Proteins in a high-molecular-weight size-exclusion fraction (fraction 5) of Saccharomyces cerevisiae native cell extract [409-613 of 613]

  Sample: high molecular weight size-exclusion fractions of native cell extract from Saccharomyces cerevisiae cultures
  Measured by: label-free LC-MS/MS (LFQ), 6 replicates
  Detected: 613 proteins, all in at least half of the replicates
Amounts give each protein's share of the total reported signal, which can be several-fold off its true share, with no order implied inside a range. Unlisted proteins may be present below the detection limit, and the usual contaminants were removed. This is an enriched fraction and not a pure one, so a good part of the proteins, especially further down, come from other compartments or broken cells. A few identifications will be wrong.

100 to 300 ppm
Symbol	Usual location
ARD1	cytoplasm
CBR1	mitochondrion
CCT5	cytoplasm
HRB1	cytoplasm and nucleus
IMG1	mitochondrion
KRE2	Golgi
MDY2	cytoplasm and cytosol
MLC1	bud neck and bud tip
MRPL28	mitochondrion
MRPL8	mitochondrion
MYO2	bud neck and bud tip
NAM7	cytoplasm
NCP1	endoplasmic reticulum and mitochondrion
NHP6B	nucleus and chromosome
NOP15	cytoplasm and nucleus
NOP16	nucleus and nucleolus
RET1	nucleus
RIX7	nucleus and nucleolus
SEC21	cytoplasm and Golgi
SEC27	cytoplasm and Golgi
SEC31	cytoplasmic vesicle and copii-coated vesicle membrane
SHM2	cytoplasm
SPT5	nucleus and mitochondrion
SYP1	bud neck
UGP1	
YPT1	endoplasmic reticulum and Golgi
YPT7	late endosome and vacuole

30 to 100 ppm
Symbol	Usual location
ABF2	mitochondrion and nucleus
AMD1	
ARF1	Golgi
ARP4	nucleus
ARP7	nucleus
ATP4	mitochondrion
BEM2	
BRE5	
CDC11	membrane and bud neck
CDC3	membrane and bud neck
CDC73	nucleus and nucleoplasm
CKA2	
CKB2	
CRP1	
CSL4	cytoplasm and nucleus
CUE5	cytoplasm
DBP2	cytoplasm and nucleus
DBP3	nucleus and nucleolus
DBP5	cytoplasm and nucleus
DBP6	nucleus and nucleolus
DBP8	nucleus and nucleolus
DHR2	nucleus and nucleolus
DIS3	cytoplasm and mitochondrion
DUS3	cytoplasm and nucleus
ECM16	nucleus and nucleolus
ECM32	cytoplasm
EDE1	cytoplasm
EFG1	nucleus and nucleolus
ERG26	endoplasmic reticulum
ESF1	nucleus and nucleolus
FAA3	cell membrane
FIP1	nucleus
FMP52	mitochondrion
GAS5	secreted and cell wall
GCD1	cytoplasm and cytosol
GCD2	cytoplasm and cytosol
GCD6	cytoplasm and cytosol
GTT1	endoplasmic reticulum
HHO1	nucleus and chromosome
HIS1	cytoplasm
HPR1	nucleus
IMP4	nucleus and nucleolus
INO80	nucleus
ISD11	mitochondrion
ISN1	
ISW1	nucleus
KRE6	Golgi
LCP5	nucleus and nucleolus
LEO1	nucleus and nucleoplasm
LSM1	nucleus and cytoplasm
MHR1	nucleus and mitochondrion
MRP1	mitochondrion
MRP51	mitochondrion
MRP7	mitochondrion
MRPL10	mitochondrion
MRPL17	mitochondrion
MRPL38	mitochondrion
MRPL4	mitochondrion
MRPL6	mitochondrion
MRPS17	mitochondrion
MRPS35	mitochondrion
MRPS5	mitochondrion
MSC6	mitochondrion
NAP1	cytoplasm and nucleus
NDE1	mitochondrion
NOP14	nucleus and nucleolus
NOP8	nucleus and nucleolus
NOT3	cytoplasm and nucleus
PAT1	cytoplasm and nucleus
PET123	mitochondrion
PNO1	cytoplasm and nucleus
PPN1	vacuole and cytoplasm
PSA1	cytoplasm
PUS7	nucleus and cytoplasm
QCR2	mitochondrion
RAD27	nucleus and nucleolus
RBG2	cytoplasm
RCL1	nucleus and nucleolus
REB1	nucleus
REX4	nucleus
RFA3	nucleus
RFC4	nucleus
RIM1	mitochondrion
RML2	mitochondrion
RNA14	nucleus and cytoplasm
RPA12	nucleus and nucleolus
RPA14	nucleus and nucleolus
RPC17	nucleus
RPC37	nucleus
RPC82	cytoplasm and nucleus
RPL21B	cytoplasm
RPL24B	cytoplasm
RPN1	
RPN10	
RPN11	
RPN13	cytoplasm and nucleus
RPN2	
RPN8	
RRP3	nucleus
RRP8	nucleus and nucleolus
RSC2	nucleus
RSC58	nucleus
RSC9	nucleus
RSM24	mitochondrion
RSM27	mitochondrion
RSM7	mitochondrion
RSP5	cytoplasm and nucleus
RTF1	nucleus and nucleoplasm
RTT102	nucleus
SAM1/SAM2	
SEC17	membrane
SEC23	cytoplasmic vesicle and copii-coated vesicle membrane
SFH1	nucleus
SKI2	cytoplasm
SLF1	
SMC1	nucleus and chromosome
SMD1	nucleus and cytoplasm
SMI1	nucleus
SPB4	nucleus and nucleolus
SPT16	nucleus and chromosome
SPT20	nucleus
SRM1	nucleus
SRP14	cytoplasm and nucleus
STH1	nucleus
TAF12	nucleus
TAF6	nucleus and cytoplasm
THO2	nucleus
TMA22	cytoplasm
TOM20	mitochondrion
TOM22	mitochondrion
TOM40	mitochondrion
TPI1	
TRX2/TRX1	cytoplasm and Golgi
TY1B-MR1/TY1B-BL	cytoplasm and nucleus
TY2B-GR2/TY2B-F	cytoplasm and nucleus
URA7	
UTP14	nucleus and nucleolus
UTP21	nucleus and nucleolus
UTP6	nucleus and nucleolus
UTP7	nucleus and nucleolus
VMA6	vacuole
YBT1	vacuole
YHR127W	
YJU3	lipid droplet and cytoplasm

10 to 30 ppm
Gene	Usual location
ADE17/ADE16	cytoplasm and cytosol
ARP8	nucleus and cytoplasm
CAJ1	
CBF1	nucleus and mitochondrion
ERG1	microsome membrane and endoplasmic reticulum
FAP1	cytoplasm and nucleus
GCN20	
GET4	cytoplasm
LSM2	nucleus and nucleolus
MFT1	nucleus
NAB3	nucleus and nucleoplasm
NOP6	nucleus and nucleolus
PAF1	nucleus and nucleoplasm
RAI1	nucleus
RGD2	
RHO3	cell membrane
RPC53	nucleus
RRP45	cytoplasm and nucleus
RRP7	nucleus and nucleolus
RUD3	Golgi
SEC13	cytoplasmic vesicle and copii-coated vesicle membrane
SGV1	nucleus
SPA2	cell tip
TAF9	nucleus
TRS31	Golgi and endoplasmic reticulum
TUP1	nucleus
UBP10	nucleus and chromosome
UTP20	cytoplasm and nucleus
VMA5	vacuole
YCP4	cytoplasm and membrane raft
YGP1	secreted
YPT32/YPT31	Golgi

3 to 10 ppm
Gene name	Usual location
CIT1	mitochondrion
NPL6	nucleus